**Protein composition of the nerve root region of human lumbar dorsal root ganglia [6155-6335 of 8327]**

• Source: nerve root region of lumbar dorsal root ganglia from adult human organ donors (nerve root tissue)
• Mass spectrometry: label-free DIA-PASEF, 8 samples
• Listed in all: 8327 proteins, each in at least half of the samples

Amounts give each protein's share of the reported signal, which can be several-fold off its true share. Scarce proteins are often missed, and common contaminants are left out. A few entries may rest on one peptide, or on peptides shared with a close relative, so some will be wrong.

| rank | gene | accession | protein | amount (ppm) | detected in |
| --- | --- | --- | --- | --- | --- |
| 6155 | IDS | P22304 | Iduronate 2-sulfatase | 8.8 | 8/8 |
| 6156 | EPB41L4A | Q9HCS5 | Band 4.1-like protein 4A | 8.8 | 7/8 |
| 6157 | FSTL3 | O95633 | Follistatin-related protein 3 | 8.8 | 8/8 |
| 6158 | NT5C3B | Q969T7 | 7-methylguanosine phosphate-specific 5'-nucleotidase | 8.8 | 5/8 |
| 6159 | ZCCHC24 | Q8N2G6 | Zinc finger CCHC domain-containing protein 24 | 8.8 | 8/8 |
| 6160 | MMP28 | Q9H239 | Matrix metalloproteinase-28 | 8.8 | 7/8 |
| 6161 | A4GALT | Q9NPC4 | Lactosylceramide 4-alpha-galactosyltransferase | 8.8 | 8/8 |
| 6162 | NOL6 | Q9H6R4 | Nucleolar protein 6 | 8.8 | 8/8 |
| 6163 | IRS1 | P35568 | Insulin receptor substrate 1 | 8.8 | 7/8 |
| 6164 | PARS2 | Q7L3T8 | Probable proline--tRNA ligase, mitochondrial | 8.8 | 8/8 |
| 6165 | YIPF3 | Q9GZM5 | Protein YIPF3 | 8.8 | 8/8 |
| 6166 | PHLDA1 | Q8WV24 | Pleckstrin homology-like domain family A member 1 | 8.8 | 8/8 |
| 6167 | ANKLE2 | Q86XL3 | Ankyrin repeat and LEM domain-containing protein 2 | 8.8 | 8/8 |
| 6168 | KBTBD2 | Q8IY47 | Kelch repeat and BTB domain-containing protein 2 | 8.8 | 8/8 |
| 6169 | WWOX | Q9NZC7 | WW domain-containing oxidoreductase | 8.8 | 8/8 |
| 6170 | APH1B | Q8WW43 | Gamma-secretase subunit APH-1B | 8.8 | 8/8 |
| 6171 | GIMAP7 | Q8NHV1 | GTPase IMAP family member 7 | 8.8 | 8/8 |
| 6172 | MCAT | Q8IVS2 | Malonyl-CoA-acyl carrier protein transacylase, mitochondrial | 8.7 | 8/8 |
| 6173 | DOCK4 | Q8N1I0 | Dedicator of cytokinesis protein 4 | 8.7 | 8/8 |
| 6174 | MAN2B2 | Q9Y2E5 | Epididymis-specific alpha-mannosidase | 8.7 | 8/8 |
| 6175 | ANKRD28 | O15084 | Serine/threonine-protein phosphatase 6 regulatory ankyrin repeat subunit A | 8.7 | 8/8 |
| 6176 | ASB6 | Q9NWX5 | Ankyrin repeat and SOCS box protein 6 | 8.7 | 8/8 |
| 6177 | CTSL | P07711 | Procathepsin L | 8.7 | 8/8 |
| 6178 | FARP2 | O94887 | FERM, ARHGEF and pleckstrin domain-containing protein 2 | 8.7 | 8/8 |
| 6179 | SLFN11 | Q7Z7L1 | Schlafen family member 11 | 8.7 | 8/8 |
| 6180 | SH2B1 | Q9NRF2 | SH2B adapter protein 1 | 8.7 | 8/8 |
| 6181 | BOD1L1 | Q8NFC6 | Biorientation of chromosomes in cell division protein 1-like 1 | 8.7 | 8/8 |
| 6182 | RPL39 | P62891 | Large ribosomal subunit protein eL39 | 8.7 | 8/8 |
| 6183 | UXS1 | Q8NBZ7 | UDP-glucuronic acid decarboxylase 1 | 8.7 | 8/8 |
| 6184 | PIGG | Q5H8A4 | GPI ethanolamine phosphate transferase 2, catalytic subunit | 8.7 | 8/8 |
| 6185 | MRPL34 | Q9BQ48 | Large ribosomal subunit protein bL34m | 8.7 | 8/8 |
| 6186 | GTPBP8 | Q8N3Z3 | GTP-binding protein 8 | 8.7 | 8/8 |
| 6187 | MDC1 | Q14676 | Mediator of DNA damage checkpoint protein 1 | 8.7 | 8/8 |
| 6188 | TMEM126B | Q8IUX1 | Complex I assembly factor TMEM126B, mitochondrial | 8.7 | 8/8 |
| 6189 | CCNT1 | O60563 | Cyclin-T1 | 8.7 | 8/8 |
| 6190 | ITGA9 | Q13797 | Integrin alpha-9 | 8.7 | 8/8 |
| 6191 | COQ8B | Q96D53 | Atypical kinase COQ8B, mitochondrial | 8.7 | 8/8 |
| 6192 | RBFOX1 | Q9NWB1 | RNA binding protein fox-1 homolog 1 | 8.7 | 8/8 |
| 6193 | YTHDF2 | Q9Y5A9 | YTH domain-containing family protein 2 | 8.7 | 8/8 |
| 6194 | QPCT | Q16769 | Glutaminyl-peptide cyclotransferase | 8.7 | 6/8 |
| 6195 | MOB3A | Q96BX8 | MOB kinase activator 3A | 8.7 | 7/8 |
| 6196 | MAPK11 | Q15759 | Mitogen-activated protein kinase 11 | 8.7 | 8/8 |
| 6197 | AATK | Q6ZMQ8 | Serine/threonine-protein kinase LMTK1 | 8.7 | 8/8 |
| 6198 | S100A12 | P80511 | Protein S100-A12 | 8.7 | 8/8 |
| 6199 | ATP6V1G2 | O95670 | V-type proton ATPase subunit G 2 | 8.7 | 8/8 |
| 6200 | ABHD6 | Q9BV23 | Monoacylglycerol lipase ABHD6 | 8.6 | 8/8 |
| 6201 | PTAR1 | Q7Z6K3 | Protein prenyltransferase alpha subunit repeat-containing protein 1 | 8.6 | 8/8 |
| 6202 | RASIP1 | Q5U651 | Ras-interacting protein 1 | 8.6 | 8/8 |
| 6203 | SNX11 | Q9Y5W9 | Sorting nexin-11 | 8.6 | 8/8 |
| 6204 | NHLRC3 | Q5JS37 | NHL repeat-containing protein 3 | 8.6 | 8/8 |
| 6205 | RFC1 | P35251 | Replication factor C subunit 1 | 8.6 | 8/8 |
| 6206 | BMP2K | Q9NSY1 | BMP-2-inducible protein kinase | 8.6 | 8/8 |
| 6207 | MAGI3 | Q5TCQ9 | Membrane-associated guanylate kinase, WW and PDZ domain-containing protein 3 | 8.6 | 8/8 |
| 6208 | TMEM132C | Q8N3T6 | Transmembrane protein 132C | 8.6 | 8/8 |
| 6209 | GLMN | Q92990 | Glomulin | 8.6 | 8/8 |
| 6210 | PDCD2 | Q16342 | Programmed cell death protein 2 | 8.6 | 8/8 |
| 6211 | PDE1A | P54750 | Dual specificity calcium/calmodulin-dependent 3',5'-cyclic nucleotide phosphodiesterase 1A | 8.6 | 8/8 |
| 6212 | SLC35A2 | P78381 | UDP-galactose translocator | 8.6 | 7/8 |
| 6213 | SFXN4 | Q6P4A7 | Sideroflexin-4 | 8.6 | 8/8 |
| 6214 | HCFC2 | Q9Y5Z7 | Host cell factor 2 | 8.6 | 8/8 |
| 6215 | SFRP1 | Q8N474 | Secreted frizzled-related protein 1 | 8.6 | 8/8 |
| 6216 | MRPS33 | Q9Y291 | Small ribosomal subunit protein mS33 | 8.6 | 8/8 |
| 6217 | ZBTB4 | Q9P1Z0 | Zinc finger and BTB domain-containing protein 4 | 8.6 | 8/8 |
| 6218 | FCHSD2 | O94868 | F-BAR and double SH3 domains protein 2 | 8.6 | 8/8 |
| 6219 | MRPL35 | Q9NZE8 | Large ribosomal subunit protein bL35m | 8.6 | 8/8 |
| 6220 | SLC25A23 | Q9BV35 | Mitochondrial adenyl nucleotide antiporter SLC25A23 | 8.6 | 8/8 |
| 6221 | FGR | P09769 | Tyrosine-protein kinase Fgr | 8.6 | 8/8 |
| 6222 | GOLGA1 | Q92805 | Golgin subfamily A member 1 | 8.6 | 8/8 |
| 6223 | TMEM19 | Q96HH6 | Transmembrane protein 19 | 8.6 | 8/8 |
| 6224 | GADD45GIP1 | Q8TAE8 | Large ribosomal subunit protein mL64 | 8.6 | 8/8 |
| 6225 | ANKRD27 | Q96NW4 | Ankyrin repeat domain-containing protein 27 | 8.6 | 6/8 |
| 6226 | LARP4 | Q71RC2 | La-related protein 4 | 8.6 | 8/8 |
| 6227 | RPL26L1 | Q9UNX3 | Ribosomal protein uL24-like | 8.6 | 8/8 |
| 6228 | NEMP1 | O14524 | Nuclear envelope integral membrane protein 1 | 8.6 | 8/8 |
| 6229 | EBF2 | Q9HAK2 | Transcription factor COE2 | 8.6 | 8/8 |
| 6230 | RFX1 | P22670 | MHC class II regulatory factor RFX1 | 8.6 | 8/8 |
| 6231 | WDFY2 | Q96P53 | WD repeat and FYVE domain-containing protein 2 | 8.6 | 8/8 |
| 6232 | ATXN1L | P0C7T5 | Ataxin-1-like | 8.6 | 8/8 |
| 6233 | CHPF2 | Q9P2E5 | Chondroitin sulfate glucuronyltransferase | 8.6 | 8/8 |
| 6234 | SDK1 | Q7Z5N4 | Protein sidekick-1 | 8.6 | 8/8 |
| 6235 | NEU3 | Q9UQ49 | Sialidase-3 | 8.6 | 8/8 |
| 6236 | SP110 | Q9HB58 | Sp110 nuclear body protein | 8.6 | 8/8 |
| 6237 | DNAJC1 | Q96KC8 | DnaJ homolog subfamily C member 1 | 8.5 | 8/8 |
| 6238 | WDR35 | Q9P2L0 | WD repeat-containing protein 35 | 8.5 | 8/8 |
| 6239 | OLFML2B | Q68BL8 | Olfactomedin-like protein 2B | 8.5 | 8/8 |
| 6240 | DAXX | Q9UER7 | Death domain-associated protein 6 | 8.5 | 8/8 |
| 6241 | PHF1 | O43189 | PHD finger protein 1 | 8.5 | 8/8 |
| 6242 | CCDC88A | Q3V6T2 | Girdin | 8.5 | 8/8 |
| 6243 | IGKV1-8 | A0A0C4DH67 | Immunoglobulin kappa variable 1-8 | 8.5 | 8/8 |
| 6244 | MYCBP | Q99417 | c-Myc-binding protein | 8.5 | 8/8 |
| 6245 | IGKV1-13 | P0DP09 | Immunoglobulin kappa variable 1-13 | 8.5 | 8/8 |
| 6246 | MYD88 | Q99836 | Myeloid differentiation primary response protein MyD88 | 8.5 | 8/8 |
| 6247 | B4GALNT1 | Q00973 | Beta-1,4 N-acetylgalactosaminyltransferase 1 | 8.5 | 7/8 |
| 6248 | SNX29 | Q8TEQ0 | Sorting nexin-29 | 8.5 | 8/8 |
| 6249 | NR2C2 | P49116 | Nuclear receptor subfamily 2 group C member 2 | 8.5 | 8/8 |
| 6250 | PPWD1 | Q96BP3 | Peptidylprolyl isomerase domain and WD repeat-containing protein 1 | 8.5 | 8/8 |
| 6251 | AMOT | Q4VCS5 | Angiomotin | 8.5 | 8/8 |
| 6252 | WWP2 | O00308 | NEDD4-like E3 ubiquitin-protein ligase WWP2 | 8.5 | 8/8 |
| 6253 | NMD3 | Q96D46 | 60S ribosomal export protein NMD3 | 8.5 | 8/8 |
| 6254 | ZDHHC2 | Q9UIJ5 | Palmitoyltransferase ZDHHC2 | 8.5 | 7/8 |
| 6255 | HSF1 | Q00613 | Heat shock factor protein 1 | 8.5 | 8/8 |
| 6256 | DOK2 | O60496 | Docking protein 2 | 8.5 | 8/8 |
| 6257 | USP40 | Q9NVE5 | Ubiquitin carboxyl-terminal hydrolase 40 | 8.5 | 7/8 |
| 6258 | SYNRG | Q9UMZ2 | Synergin gamma | 8.5 | 8/8 |
| 6259 | ADGRB1 | O14514 | Adhesion G protein-coupled receptor B1 | 8.5 | 7/8 |
| 6260 | ARHGAP42 | A6NI28 | Rho GTPase-activating protein 42 | 8.5 | 8/8 |
| 6261 | ELAC2 | Q9BQ52 | Zinc phosphodiesterase ELAC protein 2 | 8.5 | 8/8 |
| 6262 | FBXL16 | Q8N461 | F-box/LRR-repeat protein 16 | 8.5 | 8/8 |
| 6263 | POLR2G | P62487 | DNA-directed RNA polymerase II subunit RPB7 | 8.5 | 8/8 |
| 6264 | ITPRIP | Q8IWB1 | Inositol 1,4,5-trisphosphate receptor-interacting protein | 8.5 | 8/8 |
| 6265 | POLR1B | Q9H9Y6 | DNA-directed RNA polymerase I subunit RPA2 | 8.5 | 8/8 |
| 6266 | TMED3 | Q9Y3Q3 | Transmembrane emp24 domain-containing protein 3 | 8.4 | 8/8 |
| 6267 | LIFR | P42702 | Leukemia inhibitory factor receptor | 8.4 | 7/8 |
| 6268 | CPNE8 | Q86YQ8 | Copine-8 | 8.4 | 8/8 |
| 6269 | CWF19L1 | Q69YN2 | CWF19-like protein 1 | 8.4 | 8/8 |
| 6270 | CXADR | P78310 | Coxsackievirus and adenovirus receptor | 8.4 | 8/8 |
| 6271 | RPL22L1 | Q6P5R6 | Ribosomal protein eL22-like | 8.4 | 8/8 |
| 6272 | POLE3 | Q9NRF9 | DNA polymerase epsilon subunit 3 | 8.4 | 8/8 |
| 6273 | CASP8 | Q14790 | Caspase-8 | 8.4 | 8/8 |
| 6274 | DTNBP1 | Q96EV8 | Dysbindin | 8.4 | 8/8 |
| 6275 | FBXO42 | Q6P3S6 | F-box only protein 42 | 8.4 | 8/8 |
| 6276 | NCOR1 | O75376 | Nuclear receptor corepressor 1 | 8.4 | 8/8 |
| 6277 | ARHGEF26 | Q96DR7 | Rho guanine nucleotide exchange factor 26 | 8.4 | 8/8 |
| 6278 | IFNGR1 | P15260 | Interferon gamma receptor 1 | 8.4 | 8/8 |
| 6279 | TRIM46 | Q7Z4K8 | Tripartite motif-containing protein 46 | 8.4 | 8/8 |
| 6280 | PLAC9 | Q5JTB6 | Placenta-specific protein 9 | 8.4 | 7/8 |
| 6281 | NAA20 | P61599 | N-alpha-acetyltransferase 20 | 8.4 | 8/8 |
| 6282 | NHS | Q6T4R5 | Actin remodeling regulator NHS | 8.4 | 8/8 |
| 6283 | TDRD7 | Q8NHU6 | Tudor domain-containing protein 7 | 8.4 | 8/8 |
| 6284 | NOSIP | Q9Y314 | Nitric oxide synthase-interacting protein | 8.4 | 8/8 |
| 6285 | TTC4 | O95801 | Tetratricopeptide repeat protein 4 | 8.4 | 8/8 |
| 6286 | IGSF3 | O75054 | Immunoglobulin superfamily member 3 | 8.4 | 8/8 |
| 6287 | THEMIS2 | Q5TEJ8 | Protein THEMIS2 | 8.4 | 8/8 |
| 6288 | ENDOG | Q14249 | Endonuclease G, mitochondrial | 8.4 | 8/8 |
| 6289 | RTN4IP1 | Q8WWV3 | NAD(P)H oxidoreductase RTN4IP1, mitochondrial | 8.4 | 8/8 |
| 6290 | MRPL49 | Q13405 | Large ribosomal subunit protein mL49 | 8.4 | 8/8 |
| 6291 | ZNF622 | Q969S3 | Cytoplasmic 60S subunit biogenesis factor ZNF622 | 8.4 | 8/8 |
| 6292 | METTL16 | Q86W50 | RNA N(6)-adenosine-methyltransferase METTL16 | 8.4 | 8/8 |
| 6293 | AZI2 | Q9H6S1 | 5-azacytidine-induced protein 2 | 8.4 | 8/8 |
| 6294 | SMC4 | Q9NTJ3 | Structural maintenance of chromosomes protein 4 | 8.4 | 8/8 |
| 6295 | PPP4R1 | Q8TF05 | Serine/threonine-protein phosphatase 4 regulatory subunit 1 | 8.4 | 8/8 |
| 6296 | PITPNC1 | Q9UKF7 | Cytoplasmic phosphatidylinositol transfer protein 1 | 8.4 | 8/8 |
| 6297 | ACTN3 | Q08043 | Alpha-actinin-3 | 8.3 | 8/8 |
| 6298 | TMEM223 | A0PJW6 | Transmembrane protein 223 | 8.3 | 8/8 |
| 6299 | TAOK2 | Q9UL54 | Serine/threonine-protein kinase TAO2 | 8.3 | 8/8 |
| 6300 | MRPS24 | Q96EL2 | Small ribosomal subunit protein uS3m | 8.3 | 8/8 |
| 6301 | CTH | P32929 | Cystathionine gamma-lyase | 8.3 | 8/8 |
| 6302 | ZDHHC5 | Q9C0B5 | Palmitoyltransferase ZDHHC5 | 8.3 | 8/8 |
| 6303 | S100A16 | Q96FQ6 | Protein S100-A16 | 8.3 | 8/8 |
| 6304 | OSBPL6 | Q9BZF3 | Oxysterol-binding protein-related protein 6 | 8.3 | 8/8 |
| 6305 | DSTYK | Q6XUX3 | Dual serine/threonine and tyrosine protein kinase | 8.3 | 8/8 |
| 6306 | NAALADL2 | Q58DX5 | Inactive N-acetylated-alpha-linked acidic dipeptidase-like protein 2 | 8.3 | 8/8 |
| 6307 | GFER | P55789 | FAD-linked sulfhydryl oxidase ALR | 8.3 | 8/8 |
| 6308 | OMA1 | Q96E52 | Metalloendopeptidase OMA1, mitochondrial | 8.3 | 8/8 |
| 6309 | PPP4R4 | Q6NUP7 | Serine/threonine-protein phosphatase 4 regulatory subunit 4 | 8.3 | 8/8 |
| 6310 | TMEM94 | Q12767 | Transmembrane protein 94 | 8.3 | 8/8 |
| 6311 | MUC1 | P15941 | Mucin-1 | 8.3 | 6/8 |
| 6312 | TRIM58 | Q8NG06 | E3 ubiquitin-protein ligase TRIM58 | 8.3 | 7/8 |
| 6313 | RIT1 | Q92963 | GTP-binding protein Rit1 | 8.3 | 7/8 |
| 6314 | CDK16 | Q00536 | Cyclin-dependent kinase 16 | 8.3 | 8/8 |
| 6315 | TUSC3 | Q13454 | Dolichyl-diphosphooligosaccharide--protein glycosyltransferase subunit TUSC3 | 8.3 | 8/8 |
| 6316 | SFXN2 | Q96NB2 | Sideroflexin-2 | 8.3 | 8/8 |
| 6317 | XIAP | P98170 | E3 ubiquitin-protein ligase XIAP | 8.3 | 8/8 |
| 6318 | COA6 | Q5JTJ3 | Cytochrome c oxidase assembly factor 6 homolog | 8.3 | 8/8 |
| 6319 | POLR2D | O15514 | DNA-directed RNA polymerase II subunit RPB4 | 8.3 | 7/8 |
| 6320 | CNKSR2 | Q8WXI2 | Connector enhancer of kinase suppressor of ras 2 | 8.3 | 8/8 |
| 6321 | PDK4 | Q16654 | [Pyruvate dehydrogenase (acetyl-transferring)] kinase isozyme 4, mitochondrial | 8.3 | 8/8 |
| 6322 | USP46 | P62068 | Ubiquitin carboxyl-terminal hydrolase 46 | 8.3 | 8/8 |
| 6323 | TRARG1 | Q8IXB3 | Trafficking regulator of GLUT4 1 | 8.3 | 8/8 |
| 6324 | IRAK4 | Q9NWZ3 | Interleukin-1 receptor-associated kinase 4 | 8.3 | 8/8 |
| 6325 | BRD2 | P25440 | Bromodomain-containing protein 2 | 8.3 | 8/8 |
| 6326 | ABHD17A | Q96GS6 | Alpha/beta hydrolase domain-containing protein 17A | 8.3 | 8/8 |
| 6327 | C8orf33 | Q9H7E9 | UPF0488 protein C8orf33 | 8.3 | 8/8 |
| 6328 | CHAT | P28329 | Choline O-acetyltransferase | 8.3 | 4/8 |
| 6329 | VEZT | Q9HBM0 | Vezatin | 8.3 | 8/8 |
| 6330 | BCL10 | O95999 | B-cell lymphoma/leukemia 10 | 8.3 | 8/8 |
| 6331 | PHF3 | Q92576 | PHD finger protein 3 | 8.3 | 8/8 |
| 6332 | PLCXD3 | Q63HM9 | PI-PLC X domain-containing protein 3 | 8.2 | 8/8 |
| 6333 | FAM20C | Q8IXL6 | Extracellular serine/threonine protein kinase FAM20C | 8.2 | 5/8 |
| 6334 | COL8A2 | P25067 | Collagen alpha-2(VIII) chain | 8.2 | 7/8 |
| 6335 | MAK16 | Q9BXY0 | Protein MAK16 homolog | 8.2 | 8/8 |